# rRNA 2'-O-methyltransferase fibrillarin 2 (FIB2) in Arabidopsis thaliana [Q94AH9]

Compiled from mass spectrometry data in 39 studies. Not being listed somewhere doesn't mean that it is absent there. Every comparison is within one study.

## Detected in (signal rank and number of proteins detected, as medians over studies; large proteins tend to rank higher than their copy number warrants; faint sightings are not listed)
mature pollen [rank 100 of 3700 (1 study)]
embryo [rank 77 of 1900 (1 study)]
cell suspension culture [rank 180 of 4800 (1 study)]
whole plant [rank 690 of 6500 (3 studies, 660 to 6300)]
rosette [rank 620 of 3800 (3 studies, 410 to 1100)]
cultured cells [rank 610 of 3500 (3 studies, 230 to 1400)]
shoot [rank 930 of 4100 (2 studies, 750 to 1100)]
seedling [rank 1100 of 3800 (11 studies, middle half 800 to 2300)]
root [rank 1500 of 6200 (4 studies, 350 to 4100)]
seed [rank 920 of 1400 (1 study)]
seedling (Arabidopsis thaliana with Actinacidiphila bryophytorum) [rank 1300 of 2400 (1 study)]
seedling (Arabidopsis thaliana with Actinacidiphila cocklensis) [rank 1400 of 2400 (1 study)]

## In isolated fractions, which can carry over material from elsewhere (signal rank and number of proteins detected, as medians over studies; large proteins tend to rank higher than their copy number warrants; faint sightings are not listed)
cell suspension culture, soluble fraction [rank 280 of 6000 (1 study)]
leaf nuclei, nuclear extract [rank 300 of 1600 (1 study)]
inflorescence, nuclei-enriched extract [rank 930 of 3200 (1 study)]

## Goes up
Arabidopsis thaliana suspension cell cultures; phosphate vs phosphate-starved: 2× (n=4)
Arabidopsis thaliana suspension cell cultures; phosphite vs phosphate-starved: 1.6× (n=4)
roots of 11-day-old Arabidopsis thaliana seedlings; 10 mM KNO3 vs 1 mM KNO3, in Col-0 wild type: 1.7× (n=4)
seeds of Arabidopsis thaliana Col-0; 26 h vs 6 h after imbibition: 12× (n=3)
seedlings of Arabidopsis thaliana Col-0; gun1-101 clpc1 double mutant (20 days) vs wild type (11 days): 4.2× (n=3)
shoots of 14-day-old Arabidopsis thaliana seedlings grown on MS Gelzan plates; proUBQ10::sfGFP-MfnG (OMY-producing) vs wild type: 1.5× (n=3)

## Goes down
seeds of Arabidopsis thaliana Col-0; 72 h vs 48 h after imbibition: 3.2× (n=3)
Arabidopsis thaliana Col-0 plants; nitrogen starvation vs control with nitrogen: 3× (n=4)
Arabidopsis thaliana plants; nitrogen starvation vs control with nitrogen, in atg5 knockout: 2.9× (n=4)
Arabidopsis thaliana plants; nitrogen starvation vs control with nitrogen, in atg7 knockout: 3.3× (n=4)
Arabidopsis thaliana plants; nitrogen starvation vs control with nitrogen, in atg8 nine-gene mutant: 3.1× (n=4)

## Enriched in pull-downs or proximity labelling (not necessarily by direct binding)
anti-GFP immunoprecipitates from nuclei of inflorescence meristems of Arabidopsis thaliana 35S:AP1-GR ap1 cal plants; FUL-GFP pull-down vs control anti-GFP IP without FUL-GFP: quantified only in IM FUL-GFP IP (n=2)
anti-FLAG immunoprecipitates from crosslinked nuclei of Arabidopsis thaliana seedlings; VRN1-FLAG line #37 IP vs IP in wild type without the transgene: 3× (n=2)
streptavidin pull-downs from 10-day-old Arabidopsis thaliana seedlings; ACINUS-TurboID vs TurboID-YFP control: 9.1× (n=3)
streptavidin pull-downs from 10-day-old Arabidopsis thaliana seedlings; PININ-TurboID vs TurboID-YFP control: 3× (n=3)
streptavidin pull-downs from 10-day-old Arabidopsis thaliana seedlings; SR45-TurboID vs TurboID-YFP control: 7.6× (n=3)
streptavidin pull-downs of biotinylated proteins from Arabidopsis thaliana seedlings expressing TurboID; ERC1-TurboID pull-down vs TurboID alone: 2.8× (n=3)
streptavidin pull-downs from biotin-treated Arabidopsis thaliana seedlings expressing TurboID fusions; RSB-TurboID pull-down vs YFP-TurboID control: 4.2× (n=3)
streptavidin pull-downs from 7-day-old Arabidopsis thaliana seedlings expressing TurboID-Venus-ROP6 vs streptavidin pull-downs from 7-day-old Arabidopsis thaliana seedlings expressing TurboID-YFP; TurboID-ROP6 pull-down vs TurboID-YFP alone, both IAA-treated: 4.6× (n=3)

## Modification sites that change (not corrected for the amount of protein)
K126 ubiquitination (K-ε-GG) (Q94AH9): 10-day-old Arabidopsis thaliana seedlings; dexamethasone (10 µM, 6 h, VND7 induction) vs mock, in VND7-VP16-GR line: 2.4× higher (n=4)